Luminespib versus DMSO in human CT5-3hTERT cancer-associated fibroblast spheroids

CT5-3hTERT is an hTERT-immortalized cancer-associated fibroblast line, grown here as spheroids. The spheroids were treated with luminespib or with the DMSO vehicle. Luminespib (NVP-AUY922) inhibits the chaperone HSP90. This destabilizes its client proteins, many of them kinases, and typically sets off a compensatory heat-shock response.

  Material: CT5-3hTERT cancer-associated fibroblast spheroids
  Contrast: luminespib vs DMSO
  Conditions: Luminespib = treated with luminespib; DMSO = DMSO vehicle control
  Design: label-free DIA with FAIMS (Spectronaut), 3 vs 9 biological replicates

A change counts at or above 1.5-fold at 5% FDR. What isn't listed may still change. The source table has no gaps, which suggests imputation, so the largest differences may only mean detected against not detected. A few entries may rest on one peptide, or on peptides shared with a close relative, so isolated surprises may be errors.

Of 7569 proteins tested, 13 were higher and 33 lower in “Luminespib” than in “DMSO”.

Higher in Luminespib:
gene	name	factor	same direction in
OPHN1	Oligophrenin-1	8.1x	3/3
ACOX2	Peroxisomal acyl-coenzyme A oxidase 2	4.3x	3/3
CRYAB	Alpha-crystallin B chain	2.5x	3/3
DNAJB5	DnaJ homolog subfamily B member 5	2.4x	3/3
COL5A2	Collagen alpha-2(V) chain	2.3x	3/3
AKAP11	A-kinase anchor protein 11	2x	3/3
DNAJB4	DnaJ homolog subfamily B member 4	1.9x	3/3
AFAP1L2	Actin filament-associated protein 1-like 2	1.8x	3/3
KDELR3	ER lumen protein-retaining receptor 3	1.7x	3/3
PRKAR1A	cAMP-dependent protein kinase type I-alpha regulatory subunit	1.7x	3/3
ST13	Hsc70-interacting protein	1.6x	3/3
TGFB1	Transforming growth factor beta-1 proprotein	1.6x	3/3
DNAJC7	DnaJ homolog subfamily C member 7	1.5x	3/3

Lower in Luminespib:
gene name	description	factor	same direction in
CDK1	Cyclin-dependent kinase 1	5.6x	3/3
TOP2A	DNA topoisomerase 2-alpha	4.4x	3/3
MCM2	DNA replication licensing factor MCM2	4.2x	3/3
RRM2	Ribonucleoside-diphosphate reductase subunit M2	4.1x	3/3
MCM7	DNA replication licensing factor MCM7	3.5x	3/3
MCM5	DNA replication licensing factor MCM5	3.3x	3/3
UHRF1	E3 ubiquitin-protein ligase UHRF1	3.2x	3/3
TTL	Tubulin--tyrosine ligase	3x	3/3
MCM4	DNA replication licensing factor MCM4	2.9x	3/3
MCM3	DNA replication licensing factor MCM3	2.8x	3/3
SMC4	Structural maintenance of chromosomes protein 4	2.7x	3/3
ANGEL1	Protein angel homolog 1	2.7x	3/3
TRIM46	Tripartite motif-containing protein 46	2.6x	3/3
NCAPD2	Condensin complex subunit 1	2.6x	3/3
SECTM1	Secreted and transmembrane protein 1	2.3x	3/3
RPL22L1	Ribosomal protein eL22-like	2.3x	3/3
SMC2	Structural maintenance of chromosomes protein 2	2.3x	3/3
KBTBD2	Kelch repeat and BTB domain-containing protein 2	2.2x	3/3
ANKRD13A	Ankyrin repeat domain-containing protein 13A	2.1x	3/3
PRUNE2	Protein prune homolog 2	2x	3/3
LRWD1	Leucine-rich repeat and WD repeat-containing protein 1	2x	3/3
DYNC2H1	Cytoplasmic dynein 2 heavy chain 1	1.9x	3/3
HERC4	Probable E3 ubiquitin-protein ligase HERC4	1.9x	3/3
LCMT2	tRNA wybutosine-synthesizing protein 4	1.8x	3/3
PPAT	Amidophosphoribosyltransferase	1.7x	3/3
MCM6	DNA replication licensing factor MCM6	1.7x	3/3
EPG5	Ectopic P granules protein 5 homolog	1.7x	3/3
AP5M1	AP-5 complex subunit mu-1	1.7x	3/3
TMBIM6	Bax inhibitor 1	1.7x	3/3
GEMIN5	Gem-associated protein 5	1.6x	3/3
MSH6	DNA mismatch repair protein Msh6	1.6x	3/3
GTF3C5	General transcription factor 3C polypeptide 5	1.6x	3/3
WDFY1	WD repeat and FYVE domain-containing protein 1	1.5x	3/3

Chaperones and co-chaperones rise (CRYAB, DNAJB4, DNAJB5, DNAJC7, ST13), the expected heat-shock response to HSP90 blockade. Cell-cycle and DNA replication proteins fall, including CDK1 and the MCM helicase subunits.